== 2-Aminobutyric acid ==

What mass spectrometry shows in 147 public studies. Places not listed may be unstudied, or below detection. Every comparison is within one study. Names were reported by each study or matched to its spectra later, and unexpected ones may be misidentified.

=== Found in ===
• blood plasma (Homo sapiens)	29 studies
• blood serum (Homo sapiens)	16 studies
• liver (Mus musculus)	12 studies
• blood serum (Mus musculus)	11 studies
• blood plasma (Mus musculus)	9 studies
• feces (Homo sapiens)	6 studies
• K562 cells (Homo sapiens)	4 studies
• gastrocnemius muscle (Mus musculus)	4 studies
• liver (Rattus norvegicus)	4 studies
• liver (Homo sapiens)	3 studies
• urine (Homo sapiens)	3 studies
• cerebrospinal fluid (Homo sapiens)	3 studies
• blood plasma (Rattus norvegicus)	3 studies
• HEK293T cells (Homo sapiens)	2 studies
• embryo (Hordeum vulgare)	2 studies
• lung (Mus musculus)	2 studies
• kidney (Mus musculus)	2 studies
• cerebral cortex (Mus musculus)	2 studies
• heart (Mus musculus)	2 studies
• feces (Mus musculus)	2 studies
• heart (Rattus norvegicus)	2 studies
• cultured cells (Acinetobacter johnsonii)	1 study
• cultured cells (Acinetobacter radioresistens)	1 study
• seedling (Arabidopsis thaliana)	1 study
• blood serum (Bos taurus)	1 study
• blood plasma (Bos taurus)	1 study
• uterine fluid (Bos taurus)	1 study
• whole body (Drosophila melanogaster)	1 study
• head (Drosophila melanogaster)	1 study
• larva (Drosophila melanogaster)	1 study
• cultured cells (Escherichia coli)	1 study
• scalp (Homo sapiens)	1 study
• bone marrow plasma (Homo sapiens)	1 study
• skeletal muscle (Homo sapiens)	1 study
• skin fibroblasts (Homo sapiens)	1 study
• blood serum (Homo sapiens with Plasmodium falciparum)	1 study
• melanoma xenograft tumor (Homo sapiens with Mus musculus)	1 study
• saliva (Homo sapiens)	1 study
• thyroid (Homo sapiens)	1 study
• UOK262 cells (Homo sapiens)	1 study
• left ventricle (Homo sapiens)	1 study
• cerebellum (Homo sapiens)	1 study
• inferior temporal gyrus (Homo sapiens)	1 study
• prostate tumor xenograft (Homo sapiens with Mus musculus)	1 study
• red blood cells (Homo sapiens)	1 study
• tear fluid (Homo sapiens)	1 study
• MDA-MB-231 cells (Homo sapiens)	1 study
• T cells (Homo sapiens)	1 study
• IMR-90 cells (Homo sapiens)	1 study
• pupa (Megachile rotundata)	1 study
• juvenile (Metacarcinus magister)	1 study
• hindbrain (Mus musculus)	1 study
• skeletal muscle (Mus musculus)	1 study
• cecal contents (Mus musculus with Clostridioides difficile)	1 study
• soleus muscle (Mus musculus)	1 study
• blood (Mus musculus)	1 study
• cecal contents (Mus musculus with Bacteroides thetaiotaomicron with Clostridium sporogenes with Escherichia coli)	1 study
• cecal contents (Mus musculus with Bacteroides thetaiotaomicron with Clostridium sporogenes with Escherichia coli with Clostridioides difficile)	1 study
• embryonic liver (Mus musculus)	1 study
• embryonic cerebrospinal fluid (Mus musculus)	1 study
• white adipose tissue (Mus musculus)	1 study
• feces (Mus musculus with Limosilactobacillus reuteri)	1 study
• CD4+ T cells (Mus musculus)	1 study
• portal vein plasma (Mus musculus)	1 study
• cecal contents (Mus musculus)	1 study
• leaf (Nicotiana tabacum)	1 study
• leaf (Nicotiana tabacum with Cucumber mosaic virus)	1 study
• skeletal muscle (Oryctolagus cuniculus)	1 study
• fruit (Phoenix dactylifera)	1 study
• kidney cortex (Rattus norvegicus)	1 study
• kidney outer medulla (Rattus norvegicus)	1 study
• urine (Rattus norvegicus)	1 study
• blood serum (Rattus norvegicus)	1 study
• esophageal epithelium (Rattus norvegicus)	1 study
• hippocampus (Rattus norvegicus)	1 study
• gastrocnemius muscle (Rattus norvegicus)	1 study
• kidney (Rattus norvegicus)	1 study
• lung (Rattus norvegicus)	1 study
• brown adipose tissue (Rattus norvegicus)	1 study
• white adipose tissue (Rattus norvegicus)	1 study
• cultured cells (Staphylococcus aureus)	1 study
• cultured cells (Streptococcus gordonii)	1 study
• cultured cells (Streptococcus mutans)	1 study
• cultured cells (Streptococcus oralis)	1 study
• feces (Sus scrofa)	1 study
• feces (Sus scrofa with Escherichia coli)	1 study
• seed (Vigna unguiculata)	1 study
• tadpole (Xenopus tropicalis)	1 study
• tail (Xenopus tropicalis)	1 study
• whole tadpole (Xenopus tropicalis)	1 study
• kernel (Zea mays)	1 study
• feces (microbial community with Canis lupus familiaris)	1 study
• feces (microbial community with Homo sapiens)	1 study

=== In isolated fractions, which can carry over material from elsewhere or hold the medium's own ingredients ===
• cultured cells, culture medium (Acinetobacter johnsonii)	1 study
• cultured cells, culture medium (Acinetobacter radioresistens)	1 study
• culture medium (Mus musculus)	1 study
• cultured cells, culture medium (Salmonella enterica)	1 study
• HEC-1-A cells, culture medium (Streptococcus pyogenes with Homo sapiens)	1 study
• cultured cells, culture medium (Veillonella parvula)	1 study
• reactor water, culture medium (microbial community)	1 study

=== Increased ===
• LCT-MCT ketogenic diet vs control diet [plasma of mice bearing WM3000 human melanoma xenografts]: 1.6x (n=12)
• high-fat diet vs chow diet [cardiac puncture plasma of male C57BL/6J mice]: 1.6x (n=8)
• high-fat diet vs chow diet [portal vein plasma of male C57BL/6J mice]: 1.7x (n=8)
• high-fat diet vs control diet, both given saline [serum of mice]: 5.2x (n=5)
• 24 h fasted vs fed, both saline-treated [serum of adult male mice]: 2.9x (n=4)
• STZ plus high-fat diet (STAM) vs control at 7 weeks of age [serum of male C57BL/6 STAM-model mice at 7 weeks of age]: 3x (n=5)
• 12 h after C. difficile challenge vs before challenge [cecal content of cefoperazone-treated adult C57BL/6 mice]: 2.1x (n=7)
• 24 h after C. difficile challenge vs before challenge [cecal content of cefoperazone-treated adult C57BL/6 mice]: 4.4x (n=7)
• 30 h after C. difficile challenge vs before challenge [cecal content of cefoperazone-treated adult C57BL/6 mice]: 13x (n=7)
• wild-type C. difficile R20291 infection vs uninfected [cecal contents of gnotobiotic Swiss Webster mice colonized with B. thetaiotaomicron, C. sporogenes and E. coli]: 4.9x (n=4)
• wild-type vs toxin-deficient C. difficile R20291 infection [cecal contents of gnotobiotic Swiss Webster mice colonized with B. thetaiotaomicron, C. sporogenes and E. coli]: 3.4x (n=5)
• 24 h fasting vs fed, in wild-type mice [cerebral cortex of 6-9 week old mice]: 3.4x (n=10)
• 24 h fasting vs fed, in neuron-specific Depdc5 knockout mice [cerebral cortex of 6-9 week old mice]: 6.2x (n=10)
• bacterial meningitis vs non-infectious controls [cerebrospinal fluid of HIV-negative adults undergoing lumbar puncture for suspected meningitis]: 3.3x (n=43)
• day 18 of induction therapy (including pegylated asparaginase) vs diagnosis before treatment [cerebrospinal fluid of pediatric acute lymphoblastic leukemia patients]: 1.7x (n=57)
• age 6 months vs birth [feces of infants and young children]: 3x (n=40)
• age 24 months vs birth [feces of infants and young children]: 2.1x (n=40)
• high-fat diet vs control diet, both saline-treated [gastrocnemius muscle of mice]: 6.1x (n=5)
• 48 h fasting vs control [gastrocnemius muscle of 4-month-old male C57BL/6J mice]: 11x (n=4)
• moderate hyperglycemia (intensive insulin) vs severe hyperglycemia (standard insulin) in streptozotocin diabetes [kidney cortex of male Sprague Dawley rats]: 2.8x (n=12)
• human amylin transgenic (HIP) vs wild type [liver of 1-year-old rats]: 2.1x (n=10)
• ozone (2 ppm, 3 h) vs room air in WT mice [lungs of 10-week-old female WT C57BL/6J mice]: 3x (n=8)
• LCT-MCT ketogenic diet vs control diet [WM3000 human melanoma xenograft tumors in mice]: 1.5x (n=12)
• red-eye pupae vs prepupae [whole pupae of the alfalfa leafcutting bee Megachile rotundata]: 1.6x (n=20)
• germinated 24 h (30 °C, 6 h light, 110% water) vs soaked 5 h [seeds of cowpea (Vigna unguiculata)]: 240000x (n=3)
• 35 °C vs 25 °C germination, both dark and 80% water [seeds of cowpea (Vigna unguiculata)]: 12000x (n=3)
• muscle insulin receptor and IGF-1 receptor double knockout vs control [skeletal muscle of mice]: 1.7x (n=6)
• streptozotocin vs control [skeletal muscle of mice]: 3.6x (n=6)
• cholelithiasis with Liver-Gallbladder Damp-Heat syndrome vs healthy [urine of adults with cholelithiasis vs urine of adults]: 1.7x (n=28)
• cows with metritis vs matched cows without metritis, on the day of metritis diagnosis [uterine fluid of Holstein dairy cows]: 2.5x (n=52)

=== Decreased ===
• VISA mutant 2 vs parent strain MM66 [cells of Staphylococcus aureus hVISA strain MM66]: quantified only in MM66 parent (n=3)
• VISA mutant 3 vs parent strain MM66 [cells of Staphylococcus aureus hVISA strain MM66]: quantified only in MM66 parent (n=3)
• ridA mutant vs wild type, both in minimal medium [spent culture medium of Salmonella enterica serovar Typhimurium LT2]: 40x (n=10)
• 5% D-tagatose vs no D-tagatose, both with 0.2% glucose [Streptococcus gordonii DL1 cells grown in chemically defined medium with 0.2% glucose]: 1.8x (n=4)
• UQCRC1 knockout vs wild type [human HEK293T cells]: 2x (n=6)
• severe hyperglycemia (streptozotocin diabetes, standard insulin) vs non-diabetic control [kidney cortex of male Sprague Dawley rats]: 1.7x (n=12)
• low-nutrient diet vs standard diet, in control larvae [whole wandering third-instar larvae of Drosophila melanogaster carrying daGAL4 driver only]: 4.1x (n=5)

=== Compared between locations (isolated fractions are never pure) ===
• kidney vs liver [Mus musculus]: quantified only in liver (n=3)
• liver vs kidney [Mus musculus]: 7.7x higher (n=3)